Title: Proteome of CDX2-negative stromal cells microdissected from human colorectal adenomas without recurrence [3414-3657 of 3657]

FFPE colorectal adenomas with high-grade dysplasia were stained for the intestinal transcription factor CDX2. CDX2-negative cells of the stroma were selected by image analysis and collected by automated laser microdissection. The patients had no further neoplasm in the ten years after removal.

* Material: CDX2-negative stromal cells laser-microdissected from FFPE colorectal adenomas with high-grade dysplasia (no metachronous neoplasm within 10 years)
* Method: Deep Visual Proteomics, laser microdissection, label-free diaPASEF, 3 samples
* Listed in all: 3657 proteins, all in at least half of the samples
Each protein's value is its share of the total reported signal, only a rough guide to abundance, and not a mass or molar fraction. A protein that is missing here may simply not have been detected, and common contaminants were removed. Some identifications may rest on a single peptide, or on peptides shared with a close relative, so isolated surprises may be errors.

RIC8A: 20 ppm; PRCP: 20 ppm, detected in 2 of 3; SETD7: 20 ppm, detected in 2 of 3; UBE2O: 20 ppm, detected in 2 of 3; MXRA5: 20 ppm, detected in 2 of 3; RAB8B: 20 ppm, detected in 2 of 3; COMMD4: 20 ppm; CYP51A1: 20 ppm; CIB1: 20 ppm, detected in 2 of 3; SKIC8: 20 ppm; GNL1: 20 ppm, detected in 2 of 3; RDX: 20 ppm, detected in 2 of 3; PITPNM1: 20 ppm, detected in 2 of 3; RASA1: 20 ppm, detected in 2 of 3; GPKOW: 20 ppm; GDA: 20 ppm, detected in 2 of 3; HEATR3: 20 ppm; REG4: 20 ppm, detected in 2 of 3; GOLIM4: 20 ppm; AKR7A3: 20 ppm, detected in 2 of 3; NOL6: 20 ppm, detected in 2 of 3; ATXN10: 20 ppm; IMPDH1: 20 ppm; CD46: 20 ppm, detected in 2 of 3; HDDC2: 20 ppm.
EML1: 20 ppm, detected in 2 of 3; INPP4A: 20 ppm, detected in 2 of 3; CYP20A1: 19 ppm, detected in 2 of 3; PARG: 19 ppm; SYNJ2: 19 ppm, detected in 2 of 3; EIF2B2: 19 ppm; CRYM: 19 ppm, detected in 2 of 3; PLEKHA5: 19 ppm, detected in 2 of 3; LPCAT1: 19 ppm; FIS1: 19 ppm; TXN2: 19 ppm, detected in 2 of 3; C2CD5: 19 ppm, detected in 2 of 3; CGN: 19 ppm, detected in 2 of 3; OS9: 19 ppm; WARS2: 19 ppm, detected in 2 of 3; SLC30A9: 19 ppm, detected in 2 of 3; PPIL2: 19 ppm, detected in 2 of 3; RALGAPA2: 19 ppm, detected in 2 of 3; IRF5: 19 ppm; CARS2: 19 ppm; SKIC3: 19 ppm, detected in 2 of 3; WDR81: 19 ppm; CNKSR1: 19 ppm, detected in 2 of 3; CERT1: 19 ppm; EPB42: 19 ppm, detected in 2 of 3.
SLC27A2: 19 ppm, detected in 2 of 3; HBS1L: 19 ppm; SUMF2: 19 ppm, detected in 2 of 3; SRSF5: 19 ppm; TBC1D10B: 19 ppm; MOV10: 19 ppm; ITGAL: 19 ppm; HPCA: 19 ppm, detected in 2 of 3; LPCAT4: 18 ppm, detected in 2 of 3; PAPLN: 18 ppm, detected in 2 of 3; CTNNA2: 18 ppm, detected in 2 of 3; F8A1: 18 ppm; C8orf82: 18 ppm; DHX16: 18 ppm; TMTC3: 18 ppm, detected in 2 of 3; AP3D1: 18 ppm; CMBL: 18 ppm, detected in 2 of 3; POLD1: 18 ppm; PPP1R12C: 18 ppm, detected in 2 of 3; PCYT2: 18 ppm, detected in 2 of 3; GPRC5A: 18 ppm, detected in 2 of 3; SAR1B: 18 ppm, detected in 2 of 3; POGLUT1: 18 ppm, detected in 2 of 3; TOMM40: 18 ppm; IFITM3: 18 ppm.
INPP1: 18 ppm; LSM12: 18 ppm; COMMD3-BMI1: 18 ppm; AP3M1: 18 ppm; ARMC1: 17 ppm; GNPNAT1: 17 ppm, detected in 2 of 3; MKI67: 17 ppm, detected in 2 of 3; PPWD1: 17 ppm, detected in 2 of 3; BRI3BP: 17 ppm, detected in 2 of 3; SELENOO: 17 ppm; KIFC1: 17 ppm, detected in 2 of 3; DTX3L: 17 ppm, detected in 2 of 3; RFC3: 17 ppm; GPC1: 17 ppm, detected in 2 of 3; F11R: 17 ppm, detected in 2 of 3; INSR: 17 ppm, detected in 2 of 3; ACSF2: 17 ppm, detected in 2 of 3; PTGR3: 17 ppm, detected in 2 of 3; NOP14: 17 ppm; TIMM8A: 17 ppm, detected in 2 of 3; MEAK7: 17 ppm; COG2: 17 ppm; DnaJ homolog subfamily C member 14 (H0YHG0): 17 ppm; LMO7: 17 ppm, detected in 2 of 3; YTHDF3: 17 ppm, detected in 2 of 3.
NBEA: 17 ppm; EXOC8: 17 ppm, detected in 2 of 3; EP400: 17 ppm; ILVBL: 17 ppm; SCLY: 17 ppm; SMIM20: 17 ppm, detected in 2 of 3; CDC42BPB: 17 ppm, detected in 2 of 3; TEX10: 17 ppm; NDUFB7: 17 ppm; ALDH1L1: 17 ppm, detected in 2 of 3; MATN2: 16 ppm, detected in 2 of 3; ELP1: 16 ppm, detected in 2 of 3; NEGR1: 16 ppm, detected in 2 of 3; NBEAL2: 16 ppm, detected in 2 of 3; CTPS1: 16 ppm, detected in 2 of 3; BCL2L13: 16 ppm, detected in 2 of 3; WDR37: 16 ppm, detected in 2 of 3; NQO2: 16 ppm, detected in 2 of 3; SERPIND1: 16 ppm, detected in 2 of 3; PTGDS: 16 ppm, detected in 2 of 3; CHI3L1: 16 ppm, detected in 2 of 3; NUDT3: 16 ppm, detected in 2 of 3; MMP2: 16 ppm, detected in 2 of 3; SLC1A4: 16 ppm, detected in 2 of 3; POP1: 16 ppm, detected in 2 of 3.
PODN: 16 ppm, detected in 2 of 3; PWP2: 16 ppm, detected in 2 of 3; MFF: 16 ppm; RCN2: 16 ppm, detected in 2 of 3; EIF2AK2: 16 ppm; CSTF1: 16 ppm, detected in 2 of 3; KBTBD11: 15 ppm, detected in 2 of 3; BRIX1: 15 ppm; CNOT2: 15 ppm; PPP2R5A: 15 ppm; COPS2: 15 ppm; GLYR1: 15 ppm, detected in 2 of 3; TPBG: 15 ppm, detected in 2 of 3; SNX17: 15 ppm; PTPRK: 15 ppm, detected in 2 of 3; BTAF1: 15 ppm, detected in 2 of 3; TCN1: 15 ppm, detected in 2 of 3; SRP19: 15 ppm; SMARCC1: 15 ppm; HSD17B2: 15 ppm, detected in 2 of 3; ZFP91: 15 ppm, detected in 2 of 3; HPCAL1: 15 ppm, detected in 2 of 3; ATG5: 15 ppm, detected in 2 of 3; BCKDHB: 15 ppm, detected in 2 of 3; DLG3: 15 ppm, detected in 2 of 3.
RSRC1: 15 ppm, detected in 2 of 3; FGR: 14 ppm; RNF20: 14 ppm, detected in 2 of 3; TSR1: 14 ppm; CHID1: 14 ppm, detected in 2 of 3; RER1: 14 ppm, detected in 2 of 3; ATXN3: 14 ppm, detected in 2 of 3; COA6: 14 ppm, detected in 2 of 3; CEACAM1: 14 ppm; RCL1: 14 ppm, detected in 2 of 3; MAP2K3: 14 ppm, detected in 2 of 3; TBC1D10C: 14 ppm, detected in 2 of 3; SH3BGRL2: 14 ppm, detected in 2 of 3; MED23: 14 ppm, detected in 2 of 3; CRBN: 14 ppm, detected in 2 of 3; ZPR1: 14 ppm, detected in 2 of 3; HOOK1: 14 ppm, detected in 2 of 3; NEBL: 14 ppm, detected in 2 of 3; RASSF2: 14 ppm, detected in 2 of 3; PLTP: 14 ppm, detected in 2 of 3; NEDD1: 14 ppm, detected in 2 of 3; SAP30BP: 14 ppm; AKAP8: 14 ppm; RMDN1: 14 ppm, detected in 2 of 3; MINK1: 14 ppm, detected in 2 of 3.
EPHB2: 13 ppm, detected in 2 of 3; NAXE: 13 ppm, detected in 2 of 3; FKBP15: 13 ppm; STBD1: 13 ppm, detected in 2 of 3; TXNDC11: 13 ppm; DHX38: 13 ppm; TEP1: 13 ppm, detected in 2 of 3; MXRA7: 13 ppm, detected in 2 of 3; SELENOI: 13 ppm, detected in 2 of 3; ITM2C: 13 ppm, detected in 2 of 3; CD276: 13 ppm, detected in 2 of 3; HDAC6: 13 ppm, detected in 2 of 3; PLCB3: 13 ppm, detected in 2 of 3; ACE: 13 ppm, detected in 2 of 3; FGFR1OP2: 13 ppm, detected in 2 of 3; MARK2: 13 ppm, detected in 2 of 3; ARFGEF1: 13 ppm, detected in 2 of 3; CRISP3: 12 ppm, detected in 2 of 3; SUSD2: 12 ppm; HDDC3: 12 ppm; BAG2: 12 ppm, detected in 2 of 3; TPPP3: 12 ppm, detected in 2 of 3; ARL6IP4: 12 ppm; NUB1: 12 ppm, detected in 2 of 3; PPP2R5E: 12 ppm, detected in 2 of 3.
PAPOLA: 12 ppm, detected in 2 of 3; DDX31: 12 ppm, detected in 2 of 3; ELOC: 12 ppm, detected in 2 of 3; SDSL: 12 ppm; SMAD5: 12 ppm, detected in 2 of 3; PPP1R8: 12 ppm; CD81: 12 ppm, detected in 2 of 3; PPP1R21: 12 ppm, detected in 2 of 3; CD8A: 11 ppm, detected in 2 of 3; BRCC3: 11 ppm, detected in 2 of 3; EIF4B: 11 ppm, detected in 2 of 3; NUBPL: 11 ppm; QRICH1: 11 ppm; CDK6: 11 ppm, detected in 2 of 3; UFSP2: 11 ppm; MGLL: 11 ppm, detected in 2 of 3; KRTCAP2: 11 ppm; ANKFY1: 11 ppm, detected in 2 of 3; NRAS: 10 ppm, detected in 2 of 3; CAMK2G: 10 ppm, detected in 2 of 3; PKP4: 10 ppm, detected in 2 of 3; IRS2: 9.9 ppm; TXLNA: 9.9 ppm, detected in 2 of 3; ARL6IP6: 9.8 ppm, detected in 2 of 3; YME1L1: 9.7 ppm, detected in 2 of 3.
MIPEP: 9.4 ppm, detected in 2 of 3; SCAMP1: 9.3 ppm, detected in 2 of 3; TRIM65: 9 ppm, detected in 2 of 3; NXF1: 9 ppm, detected in 2 of 3; PTPMT1: 8.7 ppm, detected in 2 of 3; FAF1: 8.6 ppm, detected in 2 of 3; TOMM34: 8.4 ppm, detected in 2 of 3; HSPA1L: 8.3 ppm, detected in 2 of 3; GOLT1B: 8.3 ppm, detected in 2 of 3; SYAP1: 8 ppm, detected in 2 of 3; HIP1: 7.9 ppm; SUGP1: 7.5 ppm, detected in 2 of 3; PPP1R14B: 7.2 ppm; USP24: 6.7 ppm, detected in 2 of 3; SNCA: 6.7 ppm, detected in 2 of 3; FABP2: 5.8 ppm, detected in 2 of 3; PIK3R4: 5 ppm, detected in 2 of 3; REPIN1: 4.2 ppm, detected in 2 of 3; TIMM50: 3.8 ppm, detected in 2 of 3.